# Oryctolagus cuniculus RPL32 Large ribosomal subunit protein eL32

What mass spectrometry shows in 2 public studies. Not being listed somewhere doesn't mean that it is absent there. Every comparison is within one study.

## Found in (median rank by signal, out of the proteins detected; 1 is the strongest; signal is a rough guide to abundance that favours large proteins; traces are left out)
* liver — no. 160 of 1100 (1 study)
* liver (Oryctolagus cuniculus with Rabbit haemorrhagic disease virus) — no. 250 of 1200 (1 study)
* heart left ventricle — no. 1900 of 4300 (1 study)